Title: Sus scrofa SLA class II histocompatibility antigen, DQ haplotype C beta chain (P15982)

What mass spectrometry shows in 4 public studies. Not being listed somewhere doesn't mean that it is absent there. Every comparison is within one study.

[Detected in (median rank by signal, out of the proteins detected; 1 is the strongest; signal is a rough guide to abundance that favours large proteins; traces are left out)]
proximal colon; #170 of 3500 (1 study)
cecum; #210 of 3500 (1 study)
heart left ventricle; #520 of 3500 (1 study)
duodenum; #1000 of 3500 (1 study)
pancreas; #2000 of 6900 (1 study)
endometrium; #3400 of 5100 (1 study)